## Proteins co-purifying with wild-type C21ORF2 (CFAP410) from cultured mouse cells

C21ORF2, also called CFAP410, is a small ciliary and DNA-damage-response protein whose gene is linked to amyotrophic lateral sclerosis, and it is known to partner with the ALS-linked kinase NEK1. The wild-type protein was expressed as a bait in cultured mouse cells and affinity-purified, and co-purifying proteins were compared with those from a control pull-down without the bait. A disease-associated variant of the same protein was purified alongside in the same experiment.

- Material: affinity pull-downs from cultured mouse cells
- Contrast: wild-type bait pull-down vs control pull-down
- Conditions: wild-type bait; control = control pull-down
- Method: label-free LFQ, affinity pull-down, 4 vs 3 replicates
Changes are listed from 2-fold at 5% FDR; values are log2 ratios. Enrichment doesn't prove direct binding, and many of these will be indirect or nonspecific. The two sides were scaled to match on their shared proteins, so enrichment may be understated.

Of 1464 proteins compared, 165 were enriched.

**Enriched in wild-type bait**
UDP-glucose:glycoprotein glucosyltransferase 1 (Uggt1): +8.1, 4/4 agree; Stress-induced-phosphoprotein 1 (Stip1): +7.1, 4/4 agree; Reticulocalbin-2 (Rcn2): +7.0, 4/4 agree; E3 ubiquitin-protein ligase CHIP (Stub1): +6.9, 4/4 agree; BAG family molecular chaperone regulator 2 (Bag2): +6.7, 4/4 agree; G-protein coupled receptor-associated sorting protein 1 (Gprasp1): +6.5, 4/4 agree; DnaJ homolog subfamily C member 10 (Dnajc10): +5.8, 4/4 agree; Heat shock protein HSP 90-alpha (Hsp90aa1): +5.2, 4/4 agree; DnaJ homolog subfamily C member 7 (Dnajc7): +5.0, 4/4 agree; DnaJ homolog subfamily A member 3, mitochondrial (Dnaja3): +4.4, 4/4 agree; Ubiquitin carboxyl-terminal hydrolase 9X (Usp9x): +4.4, 4/4 agree; DnaJ homolog subfamily A member 1 (Dnaja1): +4.2, 4/4 agree; Heat shock cognate 71 kDa protein (Hspa8): +4.2, 4/4 agree; Peptidyl-prolyl cis-trans isomerase FKBP4 (Fkbp4): +4.1, 4/4 agree; Heat shock 70 kDa protein 4 (Hspa4): +4.0, 4/4 agree; DnaJ homolog subfamily A member 2 (Dnaja2): +4.0, 4/4 agree; Heat shock protein HSP 90-beta (Hsp90ab1): +4.0, 4/4 agree.
Hsc70-interacting protein (St13): +3.7, 4/4 agree; Heat shock 70 kDa protein 4L (Hspa4l): +3.6, 4/4 agree; Endoplasmic reticulum chaperone BiP (Hspa5): +3.5, 4/4 agree; Hypoxia up-regulated protein 1 (Hyou1): +3.4, 4/4 agree; Proteasome activator complex subunit 3 (Psme3): +3.1, 4/4 agree; DNA-directed RNA polymerase I subunit RPA1 (Polr1a): +3.1, 4/4 agree; Regulator of microtubule dynamics protein 3 (Rmdn3): +3.1, 4/4 agree; Serine/threonine-protein phosphatase 5 (Ppp5c): +3.1, 4/4 agree; 14-3-3 protein eta (Ywhah): +2.9, 4/4 agree; Serine/threonine-protein phosphatase 2A 55 kDa regulatory subunit B alpha isoform (Ppp2r2a): +2.8, 4/4 agree; Small ribosomal subunit protein eS27 (Rps27): +2.8, 4/4 agree; Cullin-7 (Cul7): +2.7, 4/4 agree; Heat shock protein 105 kDa (Hsph1): +2.4, 4/4 agree; 14-3-3 protein gamma (Ywhag): +2.4, 4/4 agree; Prefoldin subunit 6 (Pfdn6): +2.4, 4/4 agree; Heat shock protein beta-8 (Hspb8): +2.4, 4/4 agree; 14-3-3 protein epsilon (Ywhae): +2.3, 4/4 agree.
T-complex protein 1 subunit eta (Cct7): +2.3, 4/4 agree; Tubulin beta-6 chain (Tubb6): +2.3, 4/4 agree; 14-3-3 protein beta/alpha (Ywhab): +2.2, 4/4 agree; T-complex protein 1 subunit epsilon (Cct5): +2.2, 4/4 agree; PDZ and LIM domain protein 5 (Pdlim5): +2.2, 4/4 agree; 14-3-3 protein zeta/delta (Ywhaz): +2.2, 4/4 agree; DNA-directed RNA polymerases I and III subunit RPAC1 (Polr1c): +2.2, 4/4 agree; Elongation factor Tu, mitochondrial (Tufm): +2.1, 4/4 agree; Cyclin-dependent kinase 4 (Cdk4): +2.1, 4/4 agree; T-complex protein 1 subunit zeta (Cct6a): +2.1, 4/4 agree; T-complex protein 1 subunit theta (Cct8): +2.1, 4/4 agree; T-complex protein 1 subunit gamma (Cct3): +2.1, 4/4 agree; T-complex protein 1 subunit alpha (Tcp1): +2.1, 4/4 agree; Stress-70 protein, mitochondrial (Hspa9): +2.1, 4/4 agree; Protein transport protein Sec16A (Sec16a): +2.0, 4/4 agree; Importin-4 (Ipo4): +2.0, 4/4 agree; T-complex protein 1 subunit beta (Cct2): +2.0, 4/4 agree.
Neutral alpha-glucosidase AB (Ganab): +1.9, 4/4 agree; BAG family molecular chaperone regulator 3 (Bag3): +1.9, 4/4 agree; T-complex protein 1 subunit delta (Cct4): +1.9, 4/4 agree; Serine/threonine-protein phosphatase 2A catalytic subunit alpha isoform (Ppp2ca): +1.8, 4/4 agree; 14-3-3 protein theta (Ywhaq): +1.8, 4/4 agree; Four and a half LIM domains protein 3 (Fhl3): +1.8, 4/4 agree; Cytochrome c oxidase subunit NDUFA4 (Ndufa4): +1.8, 4/4 agree; DNA polymerase delta subunit 2 (Pold2): +1.8, 4/4 agree; Serine/threonine-protein phosphatase 2A 65 kDa regulatory subunit A alpha isoform (Ppp2r1a): +1.8, 4/4 agree; Tubulin beta-3 chain (Tubb3): +1.7, 4/4 agree; E3 ubiquitin-protein ligase TRIM32 (Trim32): +1.7, 4/4 agree; LIM domain-containing protein 2 (Limd2): +1.6, 4/4 agree; Prefoldin subunit 4 (Pfdn4): +1.6, 3/3 agree; E3 ubiquitin-protein ligase HUWE1 (Huwe1): +1.6, 4/4 agree; Ectoderm-neural cortex protein 1 (Enc1): +1.6, 4/4 agree; Multifunctional protein CAD (Cad): +1.5, 4/4 agree; Coatomer subunit alpha (Copa): +1.4, 4/4 agree.
Prefoldin subunit 2 (Pfdn2): +1.4, 4/4 agree; Gem-associated protein 5 (Gemin5): +1.4, 3/3 agree; Phosphoribosylformylglycinamidine synthase (Pfas): +1.4, 4/4 agree; Nucleosome assembly protein 1-like 1 (Nap1l1): +1.4, 4/4 agree; Serine--tRNA ligase, cytoplasmic (Sars1): +1.4, 3/3 agree; 26S proteasome non-ATPase regulatory subunit 6 (Psmd6): +1.3, 4/4 agree; Cytosolic Fe-S cluster assembly factor NUBP1 (Nubp1): +1.3, 4/4 agree; Tubulin beta-2B chain (Tubb2b): +1.3, 4/4 agree; Protein-L-isoaspartate(D-aspartate) O-methyltransferase (Pcmt1): +1.3, 4/4 agree; Mitogen-activated protein kinase 1 (Mapk1): +1.3, 4/4 agree; Cancer-related nucleoside-triphosphatase homolog (Ntpcr): +1.3, 4/4 agree; 26S proteasome non-ATPase regulatory subunit 11 (Psmd11): +1.3, 4/4 agree; Eukaryotic translation initiation factor 3 subunit B (Eif3b): +1.3, 4/4 agree; Signal-induced proliferation-associated 1-like protein 2 (Sipa1l2): +1.3, 4/4 agree; Dolichyl-diphosphooligosaccharide--protein glycosyltransferase 48 kDa subunit (Ddost): +1.3, 3/3 agree; Mitochondrial import inner membrane translocase subunit TIM50 (Timm50): +1.2, 4/4 agree; 26S proteasome non-ATPase regulatory subunit 2 (Psmd2): +1.2, 4/4 agree.
Cytochrome b-c1 complex subunit 8 (Uqcrq): +1.2, 4/4 agree; 26S proteasome regulatory subunit 6A (Psmc3): +1.2, 4/4 agree; Cytosolic Fe-S cluster assembly factor NUBP2 (Nubp2): +1.2, 4/4 agree; Small ribosomal subunit protein uS14 (Rps29): +1.2, 4/4 agree; Prolyl 4-hydroxylase subunit alpha-2 (P4ha2): +1.2, 3/3 agree; Tubulin alpha-1A chain (Tuba1a/Tuba3a): +1.2, 4/4 agree; Proteasome subunit alpha type-6 (Psma6): +1.2, 4/4 agree; E3 ubiquitin-protein ligase RNF126 (Rnf126): +1.2, 4/4 agree; COMM domain-containing protein 6 (Commd6): +1.1, 4/4 agree; Gamma-tubulin complex component 2 (Tubgcp2): +1.1, 4/4 agree; Tubulin alpha-1B chain (Tuba1b): +1.1, 4/4 agree; Eukaryotic translation initiation factor 3 subunit I (Eif3i): +1.1, 4/4 agree; Proteasome subunit alpha type-2 (Psma2): +1.1, 4/4 agree; DNA damage-binding protein 1 (Ddb1): +1.1, 4/4 agree; Tubulin beta-5 chain (Tubb5): +1.1, 4/4 agree; Tudor and KH domain-containing protein (Tdrkh): +1.1, 4/4 agree; U2 small nuclear ribonucleoprotein A' (Snrpa1): +1.1, 4/4 agree.
Fructose-bisphosphate aldolase A (Aldoa): +1.1, 4/4 agree; ATP synthase F(0) complex subunit g, mitochondrial (Atp5mg): +1.0, 4/4 agree; Succinate dehydrogenase [ubiquinone] iron-sulfur subunit, mitochondrial (Sdhb): +1.0, 4/4 agree; Vesicle-associated membrane protein-associated protein B (Vapb): +1.0, 4/4 agree; RuvB-like 1 (Ruvbl1): +1.0, 4/4 agree; Large proline-rich protein BAG6 (Bag6): +1.0, 4/4 agree; Proteasome subunit beta type-5 (Psmb5): +1.0, 4/4 agree; Elongin-B (Elob): +1.0, 3/3 agree; Peroxiredoxin-4 (Prdx4): +1.0, 4/4 agree; Microtubule-associated protein 1B (Map1b): +1.0, 4/4 agree; Mitochondrial glutamate carrier 1 (Slc25a22): +1.0, 4/4 agree; 26S proteasome regulatory subunit 7 (Psmc2): +1.0, 4/4 agree.

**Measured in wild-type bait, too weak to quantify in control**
Cilia- and flagella-associated protein 410 (Cfap410): 4/4 replicates; non-specific serine/threonine protein kinase (Nek1): 4/4 replicates; DENN domain-containing protein 3 (Dennd3): 4/4 replicates; Peptidyl-prolyl cis-trans isomerase FKBP5 (Fkbp5): 4/4 replicates; Selenoprotein F (Selenof): 4/4 replicates; Heat shock-related 70 kDa protein 2 (Hspa2): 4/4 replicates; Hsp90 co-chaperone Cdc37 (Cdc37): 4/4 replicates; Tetratricopeptide repeat protein 1 (Ttc1): 4/4 replicates; Huntingtin-associated protein 1 (Hap1): 4/4 replicates; Stromal cell-derived factor 2-like protein 1 (Sdf2l1): 4/4 replicates; Ribonuclease inhibitor (Rnh1): 4/4 replicates; E3 ubiquitin-protein ligase UBR2 (Ubr2): 4/4 replicates; Ankyrin repeat and BTB/POZ domain-containing protein 1 (Abtb1): 4/4 replicates; Microfibrillar-associated protein 2 (Mfap2): 4/4 replicates; PDZ and LIM domain protein 7 (Pdlim7): 4/4 replicates; Calumenin (Calu): 4/4 replicates; RAF proto-oncogene serine/threonine-protein kinase (Raf1): 4/4 replicates; BAG family molecular chaperone regulator 5 (Bag5): 4/4 replicates; F-box only protein 3 (Fbxo3): 4/4 replicates; Tubulin alpha-8 chain (Tuba8): 4/4 replicates; Fibulin-2 (Fbln2): 4/4 replicates; Serine/threonine-protein phosphatase 6 regulatory ankyrin repeat subunit C (Ankrd52): 4/4 replicates; Stromal cell-derived factor 2 (Sdf2): 4/4 replicates.
PIH1 domain-containing protein 1 (Pih1d1): 4/4 replicates; Cellular tumor antigen p53 (Tp53): 4/4 replicates; NADH dehydrogenase [ubiquinone] 1 alpha subcomplex subunit 2 (Ndufa2): 4/4 replicates; Protein ZNRD2 (Znrd2): 4/4 replicates; F-box/WD repeat-containing protein 8 (Fbxw8): 4/4 replicates; Protein MEMO1 (Memo1): 4/4 replicates; Uncharacterized protein KIAA0232 (Kiaa0232): 4/4 replicates; Mitotic-spindle organizing protein 1 (Mzt1): 4/4 replicates; Cytochrome c1, heme protein, mitochondrial (Cyc1): 4/4 replicates; DNA-directed RNA polymerases I and III subunit RPAC2 (Polr1d): 4/4 replicates; Jouberin (Ahi1): 4/4 replicates; WD and tetratricopeptide repeats protein 1 (Wdtc1): 4/4 replicates; Peptidyl-prolyl cis-trans isomerase D (Ppid): 4/4 replicates; Serine/threonine-protein phosphatase 6 regulatory subunit 2 (Ppp6r2): 4/4 replicates; Mitochondrial fission regulator 1-like (Mtfr1l): 4/4 replicates; Potassium channel tetramerisation domain containing 17 (Kctd17): 4/4 replicates; Serine/threonine-protein phosphatase 6 regulatory subunit 1 (Ppp6r1): 4/4 replicates; Large ribosomal subunit protein uL23m (Mrpl23): 4/4 replicates; Interferon-induced 35 kDa protein homolog (Ifi35): 4/4 replicates; Obscurin-like protein 1 (Obsl1): 4/4 replicates; DBF4-type zinc finger-containing protein 2 homolog (Zdbf2): 4/4 replicates; TRAF-type zinc finger domain-containing protein 1 (Trafd1): 4/4 replicates; Epidermal growth factor-like protein 7 (Egfl7): 4/4 replicates.
TBC1 domain family member 4 (Tbc1d4): 4/4 replicates; Amidophosphoribosyltransferase (Ppat): 4/4 replicates; SEC24 homolog C, COPII coat complex component (Sec24c): 4/4 replicates; OTU domain-containing protein 4 (Otud4): 4/4 replicates; Mediator of RNA polymerase II transcription subunit 22 (Med22): 4/4 replicates.

The bait itself (Cfap410) and its known partner Nek1 are recovered only with the bait. Much of the enriched set is molecular chaperone machinery, including Hsp90, Hsc70, Stip1, CHIP (Stub1), Bag2 and several DnaJ proteins, together with ER folding factors such as Uggt1, BiP and Hyou1. This is a common signature of overexpressed baits and may reflect folding or quality control of the bait, not only stable partnership.